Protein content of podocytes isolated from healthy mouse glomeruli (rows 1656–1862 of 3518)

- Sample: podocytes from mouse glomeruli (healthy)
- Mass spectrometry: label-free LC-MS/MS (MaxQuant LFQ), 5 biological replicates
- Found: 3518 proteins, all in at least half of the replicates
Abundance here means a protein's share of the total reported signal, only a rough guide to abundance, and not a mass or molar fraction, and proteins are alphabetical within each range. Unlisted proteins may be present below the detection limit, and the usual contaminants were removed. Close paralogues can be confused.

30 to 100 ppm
ATP-binding cassette sub-family F member 2 (Abcf2) [Q99LE6]; Costars family protein ABRACL (Abracl) [Q4KML4]; Low molecular weight phosphotyrosine protein phosphatase (Acp1) [Q9D358]; Actin-related protein 10 (Actr10) [Q9QZB7]; Aminoacyl tRNA synthase complex-interacting multifunctional protein 1 (Aimp1) [P31230]; Adenylate kinase 2, mitochondrial (Ak2) [Q9WTP6]; Serine/threonine-protein phosphatase 6 regulatory ankyrin repeat subunit B (Ankrd44) [B2RXR6]; Armadillo repeat-containing protein 10 (Armc10) [Q9D0L7]; Sodium/potassium-transporting ATPase subunit beta-2 (Atp1b2) [P14231]; Sarcoplasmic/endoplasmic reticulum calcium ATPase 3 (Atp2a3) [Q64518]; V-type proton ATPase subunit G 1 (Atp6v1g1) [Q9CR51]; Protein bicaudal D homolog 2 (Bicd2) [Q921C5]; Serine hydrolase BPHL (Bphl) [Q8R164]; Cell adhesion molecule 4 (Cadm4) [Q8R464]; Calcium/calmodulin-dependent protein kinase type II subunit gamma (Camk2g) [Q923T9]; Calpastatin (Cast) [P51125]; Serine/threonine-protein kinase MRCK alpha (Cdc42bpa) [Q3UU96]; CDP-diacylglycerol--inositol 3-phosphatidyltransferase (Cdipt) [Q8VDP6].
Phosphatidate cytidylyltransferase 2 (Cds2) [Q99L43]; CUGBP Elav-like family member 1 (Celf1) [P28659]; Mitochondrial disaggregase (Clpb) [Q60649]; Cap-specific mRNA (nucleoside-2'-O-)-methyltransferase 1 (Cmtr1) [Q9DBC3]; Catechol O-methyltransferase (Comt) [O88587]; COP9 signalosome complex subunit 5 (Cops5) [O35864]; COP9 signalosome complex subunit 7a (Cops7a) [Q9CZ04]; Carboxypeptidase D (Cpd) [O89001]; Carnitine O-acetyltransferase (Crat) [P47934]; Protein crumbs homolog 2 (Crb2) [Q80YA8]; Protein disulfide isomerase Creld1 (Creld1) [Q91XD7]; Cystatin-B (Cstb) [Q62426]; C-terminal-binding protein 2 (Ctbp2) [P56546]; Cathepsin Z (Ctsz) [Q9WUU7]; Cullin-1 (Cul1) [Q9WTX6]; Cullin-2 (Cul2) [Q9D4H8]; Cytochrome b-245 chaperone 1 (Cybc1) [Q3TYS2]; Cytochrome P450 20A1 (Cyp20a1) [Q8BKE6].
Cytochrome P450 (Cyp2d22) [Q9JKY7]; CYFIP-related Rac1 interactor B (Cyrib) [Q921M7]; Putative hydrolase DDAH2 (Ddah2) [Q99LD8]; D-dopachrome decarboxylase (Ddt) [O35215]; 7-dehydrocholesterol reductase (Dhcr7) [O88455]; Disco-interacting protein 2 homolog B (Dip2b) [Q3UH60]; Disks large homolog 3 (Dlg3) [P70175]; DnaJ homolog subfamily C member 11 (Dnajc11) [Q5U458]; Dedicator of cytokinesis protein 11 (Dock11) [A2AF47]; Dedicator of cytokinesis protein 6 (Dock6) [Q8VDR9]; Developmentally-regulated GTP-binding protein 1 (Drg1) [P32233]; Dynein light chain 1, cytoplasmic (Dynll1) [P63168]; Eukaryotic translation initiation factor 5 (Eif5) [P59325]; Elongin-C (Eloc) [P83940]; Bis(5'-adenosyl)-triphosphatase enpp4 (Enpp4) [Q8BTJ4]; Endoplasmic reticulum resident protein 29 (Erp29) [P57759]; RNA-binding protein EWS (Ewsr1) [Q61545]; Exocyst complex component 3-like 2 (Exoc3l2) [D3YUP5].
Exocyst complex component 8 (Exoc8) [Q6PGF7]; Fumarylacetoacetase (Fah) [P35505]; RNA 2'-O-methyltransferase FBLL1 (Fbll1) [Q80WS3]; Ferrochelatase, mitochondrial (Fech) [P22315]; Peptidyl-prolyl cis-trans isomerase FKBP3 (Fkbp3) [Q62446]; Peptidyl-prolyl cis-trans isomerase FKBP5 (Fkbp5) [Q64378]; Ketosamine-3-kinase (Fn3krp) [Q8K274]; Formin-binding protein 1 (Fnbp1) [Q80TY0]; Far upstream element (FUSE) binding protein 3 (Fubp3) [A2AJ72]; Alpha-(1,6)-fucosyltransferase (Fut8) [Q9WTS2]; Ras GTPase-activating protein-binding protein 2 (G3bp2) [P97379]; Galactokinase (Galk1) [Q9R0N0]; Golgi-specific brefeldin A-resistance guanine nucleotide exchange factor 1 (Gbf1) [Q6DFZ1]; Glutaredoxin-3 (Glrx3) [Q9CQM9]; GMP reductase 2 (Gmpr2) [Q99L27]; Glycerol-3-phosphate acyltransferase 1, mitochondrial (Gpam) [Q61586]; Glyoxylate reductase/hydroxypyruvate reductase (Grhpr) [Q91Z53]; Glutathione synthetase (Gss) [P51855].
glutathione transferase (Gstt3) [G3UX05]; GTP-binding protein 1 (Gtpbp1) [O08582]; GTP-binding protein 4 (Gtpbp4) [Q99ME9]; Hepatoma-derived growth factor-related protein 2 (Hdgfl2) [Q3UMU9]; Protein HEXIM1 (Hexim1) [Q8R409]; Signal peptide peptidase (Hm13) [Q9D8V0]; High mobility group protein B2 (Hmgb2) [P30681]; Heme oxygenase 2 (Hmox2) [O70252]; Hippocalcin-like protein 1 (Hpcal1) [P62748]; Hypoxanthine-guanine phosphoribosyltransferase (Hprt1) [P00493]; (3R)-3-hydroxyacyl-CoA dehydrogenase (Hsd17b8) [P50171]; Heat shock 70 kDa protein 4L (Hspa4l) [P48722]; Immunoglobulin heavy constant mu (Ighm) [P01872]; Immunity-related GTPase family M protein 1 (Irgm1) [Q60766]; Importin subunit alpha-5 (Kpna1) [Q60960]; Importin subunit alpha-4 (Kpna3) [O35344]; Plastin-2 (Lcp1) [Q61233]; Probable D-lactate dehydrogenase, mitochondrial (Ldhd) [Q7TNG8].
Inner nuclear membrane protein Man1 (Lemd3) [Q9WU40]; U6 snRNA-associated Sm-like protein LSm8 (Lsm8) [Q6ZWM4]; Luc7-like protein 3 (Luc7l3) [Q5SUF2]; Tyrosine-protein kinase Lyn (Lyn) [P25911]; Mitogen-activated protein kinase kinase kinase kinase 4 (Map4k4) [P97820]; Microtubule-associated protein RP/EB family member 2 (Mapre2) [Q8R001]; MAP/microtubule affinity-regulating kinase 3 (Mark3) [Q03141]; Methionine adenosyltransferase 2 subunit beta (Mat2b) [Q99LB6]; Methyl-CpG-binding domain protein 2 (Mbd2) [Q9Z2E1]; Membrane-bound acylglycerophosphatidylinositol O-acyltransferase MBOAT7 (Mboat7) [Q8CHK3]; Mutated in colorectal cancers (Mcc) [G3UW40]; Mitochondrial calcium uniporter regulator 1 (Mcur1) [Q9CXD6]; Midasin (Mdn1) [J3QMC5]; Major facilitator superfamily domain-containing protein 10 (Mfsd10) [Q9D2V8]; Calcium uptake protein 2, mitochondrial (Micu2) [Q8CD10]; MOB kinase activator 1A (Mob1a/Mob1b) [Q921Y0]; Mitochondrial peptide methionine sulfoxide reductase (Msra) [Q9D6Y7]; Myeloid-derived growth factor (Mydgf) [Q9CPT4].
Alpha-N-acetylgalactosaminidase (Naga) [Q9QWR8]; Nuclear receptor coactivator 5 (Ncoa5) [Q91W39]; NADH dehydrogenase [ubiquinone] 1 beta subcomplex subunit 7 (Ndufb7) [Q9CR61]; NADH dehydrogenase [ubiquinone] 1 beta subcomplex subunit 9 (Ndufb9) [Q9CQJ8]; Nuclear factor NF-kappa-B p105 subunit (Nfkb1) [P25799]; H/ACA ribonucleoprotein complex subunit 2 (Nhp2) [Q9CRB2]; Nucleolar and coiled-body phosphoprotein 1 (Nolc1) [E9Q5C9]; Nephronectin (Npnt) [Q91V88]; Ribosyldihydronicotinamide dehydrogenase [quinone] (Nqo2) [Q9JI75]; RNA cytosine C(5)-methyltransferase NSUN2 (Nsun2) [Q1HFZ0]; Nuclear ubiquitous casein and cyclin-dependent kinase substrate 1 (Nucks1) [Q80XU3]; Cleavage and polyadenylation specificity factor subunit 5 (Nudt21) [Q9CQF3]; Nuclear RNA export factor 1 (Nxf1) [Q99JX7]; UDP-N-acetylglucosamine--peptide N-acetylglucosaminyltransferase 110 kDa subunit (Ogt) [Q8CGY8]; Optineurin (Optn) [Q8K3K8]; Oxysterol-binding protein-related protein 9 (Osbpl9) [A2A8Z1]; P2X purinoceptor 4 (P2rx4) [Q9JJX6]; Polyadenylate-binding protein (Pabpc4) [Q91YZ8].
Polyadenylate-binding protein 2 (Pabpn1) [Q8CCS6]; Protein kinase C and casein kinase II substrate protein 3 (Pacsin3) [Q99JB8]; Phosphoprotein associated with glycosphingolipid-enriched microdomains 1 (Pag1) [Q3U1F9]; Paladin (Pald1) [P70261]; Programmed cell death protein 6 (Pdcd6) [P12815]; Protein disulfide-isomerase A5 (Pdia5) [Q921X9]; [Pyruvate dehydrogenase (acetyl-transferring)] kinase isozyme 3, mitochondrial (Pdk3) [Q922H2]; Pleckstrin homology-like domain family B member 2 (Phldb2) [Q8K1N2]; Phosphatidylinositol transfer protein beta isoform (Pitpnb) [P53811]; 1-phosphatidylinositol 4,5-bisphosphate phosphodiesterase beta-3 (Plcb3) [P51432]; Pleckstrin homology domain containing, family A member 5 (Plekha5) [E9Q6H8]; Pyridoxal phosphate homeostasis protein (Plpbp) [Q9Z2Y8]; Phospholipid scramblase 3 (Plscr3) [Q9JIZ9]; Protein PML (Pml) [Q60953]; Mitochondrial-processing peptidase subunit beta (Pmpcb) [Q9CXT8]; GDP-fucose protein O-fucosyltransferase 1 (Pofut1) [Q91ZW2]; Amidophosphoribosyltransferase (Ppat) [Q8CIH9]; cAMP-dependent protein kinase catalytic subunit alpha (Prkaca) [P05132].
Ribose-phosphate pyrophosphokinase 1 (Prps1) [Q9D7G0]; Exopolyphosphatase PRUNE1 (Prune1) [Q8BIW1]; 26S proteasome non-ATPase regulatory subunit 14 (Psmd14) [O35593]; 26S proteasome non-ATPase regulatory subunit 8 (Psmd8) [Q9CX56]; Paraspeckle component 1 (Pspc1) [Q8R326]; Prostaglandin reductase 2 (Ptgr2) [Q8VDQ1]; Parathyroid hormone/parathyroid hormone-related peptide receptor (Pth1r) [P41593]; Parvalbumin alpha (Pvalb) [P32848]; Pyrroline-5-carboxylate reductase 2 (Pycr2) [Q922Q4]; Ras-related protein Rab-13 (Rab13) [Q9DD03]; Ras-related protein Rab-3A (Rab3a) [P63011]; Rab3 GTPase-activating protein non-catalytic subunit (Rab3gap2) [Q8BMG7]; Ran GTPase-activating protein 1 (Rangap1) [P46061]; Rap1 GTPase-GDP dissociation stimulator 1 (Rap1gds1) [E9Q912]; Ras-like protein family member 11A (Rasl11a) [Q6IMB1]; Large ribosomal subunit protein eL29 (Rpl29) [P47915]; Large ribosomal subunit protein eL38 (Rpl38) [Q9JJI8]; Protein S100-A10 (S100a10) [P08207].
Sarcosine dehydrogenase, mitochondrial (Sardh) [Q99LB7]; U4/U6.U5 tri-snRNP-associated protein 1 (Sart1) [Q9Z315]; Secernin-1 (Scrn1) [Q9CZC8]; Syndecan-4 (Sdc4) [O35988]; Stromal cell-derived factor 2-like protein 1 (Sdf2l1) [Q9ESP1]; SEC24 homolog B, COPII coat complex component (Sec24b) [Q80ZX0]; Septin-6 (Septin6) [Q9R1T4]; Serine protease inhibitor A3K (Serpina3k) [P07759]; Sideroflexin-1 (Sfxn1) [Q99JR1]; Paired amphipathic helix protein Sin3a (Sin3a) [Q60520]; NAD-dependent protein deacetylase sirtuin-2 (Sirt2) [Q8VDQ8]; Solute carrier family 38 member 10 (Slc38a10) [Q5I012]; Signal recognition particle subunit SRP68 (Srp68) [Q8BMA6]; Serine/arginine-rich splicing factor 10 (Srsf10) [Q9R0U0]; Serine/threonine-protein kinase 26 (Stk26) [Q99JT2]; Serine/threonine-protein kinase 38 (Stk38) [Q91VJ4]; Stonin-2 (Ston2) [Q8BZ60]; Protein SGT1 homolog (Sugt1) [Q9CX34].
Serine/threonine-protein kinase TAO1 (Taok1) [Q5F2E8]; Antigen peptide transporter 2 (Tap2) [P36371]; TBC1 domain family member 9B (Tbc1d9b) [Q5SVR0]; Transducin beta-like protein 2 (Tbl2) [Q9R099]; Tectonin beta-propeller repeat-containing protein 1 (Tecpr1) [Q80VP0]; Thymocyte nuclear protein 1 (Thyn1) [Q91YJ3]; Nucleolysin TIAR (Tial1) [P70318]; Transmembrane 9 superfamily member 1 (Tm9sf1) [Q9DBU0]; Transmembrane emp24 domain-containing protein 3 (Tmed3) [Q78IS1]; Transmembrane emp24 domain-containing protein 5 (Tmed5) [Q9CXE7]; Cell cycle control protein 50A (Tmem30a) [Q8VEK0]; Thioredoxin-related transmembrane protein 2 (Tmx2) [Q9D710]; Apoptosis-stimulating of p53 protein 2 (Tp53bp2) [Q8CG79]; Tripartite motif-containing protein 3 (Trim3) [Q9R1R2]; Twinfilin-2 (Twf2) [Q9Z0P5]; Thioredoxin reductase 2, mitochondrial (Txnrd2) [Q9JLT4]; NEDD8-conjugating enzyme Ubc12 (Ube2m) [P61082]; Ubiquitin-protein ligase E3A (Ube3a) [O08759].
UBX domain-containing protein 1 (Ubxn1) [Q922Y1]; Ubiquitin carboxyl-terminal hydrolase isozyme L3 (Uchl3/Uchl4) [Q9JKB1]; Ubiquitin carboxyl-terminal hydrolase 4 (Usp4) [P35123]; Vesicle-associated membrane protein 8 (Vamp8) [O70404]; Vacuolar protein sorting-associated protein 11 homolog (Vps11) [Q91W86]; WASH complex subunit 5 (Washc5) [Q8C2E7]; Pre-mRNA-splicing factor SYF1 (Xab2) [Q9DCD2]; Exportin-7 (Xpo7) [Q9EPK7]; Zinc finger CCCH domain-containing protein 18 (Zc3h18) [Q0P678].